## Tyrosine phosphorylation in imatinib-resistant versus parental human K562 leukemia cells

ImR is a subline of the BCR-ABL-positive chronic myeloid leukemia line K562, selected by six months of culture in increasing imatinib. It is cross-resistant to dasatinib and ponatinib. Both lines were grown without drug, and the resistant cells were taken off imatinib for three days beforehand. Phosphotyrosine peptides were enriched with an engineered SH2 domain and quantified with isobaric tags.

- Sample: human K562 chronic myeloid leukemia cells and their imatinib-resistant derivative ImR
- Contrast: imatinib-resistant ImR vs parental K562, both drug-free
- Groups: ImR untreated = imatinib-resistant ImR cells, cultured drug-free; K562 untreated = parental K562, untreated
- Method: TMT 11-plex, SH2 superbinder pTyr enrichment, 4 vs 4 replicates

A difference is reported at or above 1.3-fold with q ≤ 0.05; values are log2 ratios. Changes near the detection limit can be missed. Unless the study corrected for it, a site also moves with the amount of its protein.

Of 1163 phosphorylation sites compared, 55 were higher and 58 lower in “ImR untreated” than in “K562 untreated”.

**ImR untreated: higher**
gene_name,site,protein_id,protein_name,log2_ratio
RDH10,Y126,Q8IZV5,Retinol dehydrogenase 10,+5.2
MCM7,Y600,P33993,DNA replication licensing factor MCM7,+4.1
SH2D2A,Y290,Q9NP31,SH2 domain-containing protein 2A,+3.4
SH2D2A,Y260,Q9NP31,SH2 domain-containing protein 2A,+3.0
EPHB6,Y669,O15197,Ephrin type-B receptor 6,+2.8
SH2D2A,Y216,Q9NP31,SH2 domain-containing protein 2A,+2.7
AXL,Y702,P30530,Tyrosine-protein kinase receptor UFO,+2.7
SH2B3,Y572,Q9UQQ2,SH2B adapter protein 3,+2.3
AXL,Y703,P30530,Tyrosine-protein kinase receptor UFO,+2.2
TTYH2,Y494,Q9BSA4,Protein tweety homolog 2,+2.2
EIF4A3,Y202,P38919,Eukaryotic initiation factor 4A-III,+2.2
SLC38A2,Y41,Q96QD8,Sodium-coupled neutral amino acid symporter 2,+2.1
NRP1,Y920,O14786,Neuropilin-1,+2.1
SSBP1,Y73,Q04837,"Single-stranded DNA-binding protein, mitochondrial",+2.1
CD226,Y322,Q15762,CD226 antigen,+2.1
CTNND1,Y280,O60716,Catenin delta-1,+2.0
PHYH,Y111,O14832,"Phytanoyl-CoA dioxygenase, peroxisomal",+2.0
ARHGAP42,Y376,A6NI28,Rho GTPase-activating protein 42,+1.9
ANKS1A,Y455,Q92625,Ankyrin repeat and SAM domain-containing protein 1A,+1.8
KCT2,Y263,Q8NC54,Keratinocyte-associated transmembrane protein 2,+1.8
KRT8,Y267,P05787,"Keratin, type II cytoskeletal 8",+1.8
SH2D2A,Y280,Q9NP31,SH2 domain-containing protein 2A,+1.7
ANTXR2,Y380,P58335,Anthrax toxin receptor 2,+1.7
TJP2,Y1118,Q9UDY2,Tight junction protein 2,+1.7
GART,Y348,P22102,Trifunctional purine biosynthetic protein adenosine-3,+1.6
PLCG1,Y771,P19174,"1-phosphatidylinositol 4,5-bisphosphate phosphodiesterase gamma-1",+1.6
SARG,Y132,Q9BW04,Specifically androgen-regulated gene protein,+1.6
AXL,Y866,P30530,Tyrosine-protein kinase receptor UFO,+1.6
SLC38A2,Y28,Q96QD8,Sodium-coupled neutral amino acid symporter 2,+1.5
CBLB,Y763,Q13191,E3 ubiquitin-protein ligase CBL-B,+1.5
PABPC1,Y194,P11940,Polyadenylate-binding protein 1,+1.4
PABPC4,Y297,Q13310,Polyadenylate-binding protein 4,+1.4
EIF3A,Y72,Q14152,Eukaryotic translation initiation factor 3 subunit A,+1.4
TMEM192,Y213,Q8IY95,Transmembrane protein 192,+1.4
PALS1,Y243,Q8N3R9,Protein PALS1,+1.3
HSP90AB1,Y484,P08238,Heat shock protein HSP 90-beta,+1.3
RAB7A,Y183,P51149,Ras-related protein Rab-7a,+1.3
DCBLD2,Y715,Q96PD2,"Discoidin, CUB and LCCL domain-containing protein 2",+1.3
NEDD9,Y345,Q14511,Enhancer of filamentation 1,+1.2
TJP2,Y265,Q9UDY2,Tight junction protein 2,+1.2
TMEM106B,Y50,Q9NUM4,Transmembrane protein 106B,+1.1
ROBO2,Y1176,Q9HCK4,Roundabout homolog 2,+1.1
LDLR,Y828,P01130,Low-density lipoprotein receptor,+1.1
FLOT1,Y223,O75955,Flotillin-1,+1.1
HNRNPH3,Y296,P31942,Heterogeneous nuclear ribonucleoprotein H3,+1.0
KRT8,S24,P05787,"Keratin, type II cytoskeletal 8",+1.0
CXXC1,Y405,Q9P0U4,CXXC-type zinc finger protein 1,+1.0
PEAK1,Y531,Q9H792,Inactive tyrosine-protein kinase PEAK1,+1.0
CAV1,Y14,Q03135,Caveolin-1,+1.0
OCIAD1,Y199,Q9NX40,OCIA domain-containing protein 1,+0.9
SDCBP,Y56,O00560,Syntenin-1,+0.9
BTK,Y40,Q06187,Tyrosine-protein kinase BTK,+0.9
CASS4,Y174,Q9NQ75,Cas scaffolding protein family member 4,+0.9
HSPA4,Y336,P34932,Heat shock 70 kDa protein 4,+0.8
FYN,Y420,P06241,Tyrosine-protein kinase Fyn,+0.8

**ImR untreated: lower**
gene,site,accession,description,log2_ratio
FYB1,Y571,O15117,FYN-binding protein 1,-4.2
PECAM1,Y713,P16284,Platelet endothelial cell adhesion molecule,-3.9
GAB2,Y48,Q9UQC2,GRB2-associated-binding protein 2,-3.8
GAB2,Y643,Q9UQC2,GRB2-associated-binding protein 2,-3.5
SIGLEC10,Y691,Q96LC7,Sialic acid-binding Ig-like lectin 10,-3.4
GAB2,Y266,Q9UQC2,GRB2-associated-binding protein 2,-3.2
SIGLEC6,Y446,O43699,Sialic acid-binding Ig-like lectin 6,-3.2
PIK3CD,Y524,O00329,"Phosphatidylinositol 4,5-bisphosphate 3-kinase catalytic subunit delta isoform",-2.9
CD300A,Y293,Q9UGN4,CMRF35-like molecule 8,-2.9
CD84,Y296,Q9UIB8,SLAM family member 5,-2.9
GAB2,Y293,Q9UQC2,GRB2-associated-binding protein 2,-2.8
GAB2,Y614 and/or S623,Q9UQC2,GRB2-associated-binding protein 2,-2.6
CD33,Y358,P20138,Myeloid cell surface antigen CD33,-2.6
SKAP2,Y75,O75563,Src kinase-associated phosphoprotein 2,-2.6
GPRC5C,Y324,Q9NQ84,G-protein coupled receptor family C group 5 member C,-2.5
VIM,Y117,P08670,Vimentin,-2.3
PRAG1,Y413,Q86YV5,Inactive tyrosine-protein kinase PRAG1,-2.3
CD84,Y316,Q9UIB8,SLAM family member 5,-2.3
CD84,Y279,Q9UIB8,SLAM family member 5,-2.2
EPB41,Y660,P11171,Protein 4.1,-2.1
LYN,Y397,P07948,Tyrosine-protein kinase Lyn,-2.0
CD300A,Y255,Q9UGN4,CMRF35-like molecule 8,-2.0
BAIAP2L1,Y274,Q9UHR4,BAR/IMD domain-containing adapter protein 2-like 1,-2.0
VIM,Y30,P08670,Vimentin,-2.0
PKP3,Y390,Q9Y446,Plakophilin-3,-2.0
MPZL1,Y263,O95297,Myelin protein zero-like protein 1,-1.9
SSX1,S181,Q16384,Protein SSX1,-1.8
PTPN11,Y542,Q06124,Tyrosine-protein phosphatase non-receptor type 11,-1.8
APLP2,Y233 and/or Y236,Q06481,Amyloid beta precursor like protein 2,-1.7
STAT5A,Y694,P42229,Signal transducer and activator of transcription 5A,-1.7
EML4,Y226,Q9HC35,Echinoderm microtubule-associated protein-like 4,-1.7
LYN,Y473,P07948,Tyrosine-protein kinase Lyn,-1.6
SEMA4C,Y789,Q9C0C4,Semaphorin-4C,-1.6
LYN,Y194,P07948,Tyrosine-protein kinase Lyn,-1.6
ARAP3,Y319,Q8WWN8,"Arf-GAP with Rho-GAP domain, ANK repeat and PH domain-containing protein 3",-1.6
LCP1,Y124,P13796,Plastin-2,-1.5
ADD2,Y31,P35612,Beta-adducin,-1.5
STAT5A,Y682,P42229,Signal transducer and activator of transcription 5A,-1.4
DOCK11,Y57,Q5JSL3,Dedicator of cytokinesis protein 11,-1.4
GAB3,Y560,Q8WWW8,GRB2-associated-binding protein 3,-1.4
PTPN11,Y580,Q06124,Tyrosine-protein phosphatase non-receptor type 11,-1.4
CCDC88A,Y1799,Q3V6T2,Girdin,-1.3
SLAMF6,Y309,Q96DU3,SLAM family member 6,-1.3
DAPP1,Y139,Q9UN19,Dual adapter for phosphotyrosine and 3-phosphotyrosine and 3-phosphoinositide,-1.2
DOK1,Y409,Q99704,Docking protein 1,-1.2
G6PD,Y401,P11413,Glucose-6-phosphate 1-dehydrogenase,-1.2
ABL1,Y185,P00519,Tyrosine-protein kinase ABL1,-1.2
NCK1,Y105,P16333,SH2/SH3 adapter protein NCK1,-1.1
CLTC,Y899,Q00610,Clathrin heavy chain 1,-1.1
INPPL1,Y886,O15357,"Phosphatidylinositol 3,4,5-trisphosphate 5-phosphatase 2",-1.1
AHNAK,Y715,Q09666,Neuroblast differentiation-associated protein AHNAK,-1.0
PACSIN2,Y388,Q9UNF0,Protein kinase C and casein kinase substrate in neurons protein 2,-1.0
FCGR2A,Y288,P12318,Low affinity immunoglobulin gamma Fc region receptor II-a,-0.9
TOP2A,S1525,P11388,DNA topoisomerase 2-alpha,-0.9
PKP3,Y176,Q9Y446,Plakophilin-3,-0.9
AHNAK,Y1469,Q09666,Neuroblast differentiation-associated protein AHNAK,-0.9
CLTC,Y1487,Q00610,Clathrin heavy chain 1,-0.9
DOK1,Y398,Q99704,Docking protein 1,-0.8

The resistant cells show more phosphorylation on the receptor tyrosine kinase AXL (Y702, Y703, Y866), on EPHB6 Y669 and on several SH2D2A sites. Sites on myeloid surface receptors (CD33, SIGLEC6, SIGLEC10, CD84, CD300A, PECAM1) and on the adaptor GAB2 are lower, which may partly reflect changes in how much of these proteins the cells make. Because ImR is one subline grown apart for months, some differences may reflect clonal drift rather than the mechanism of resistance.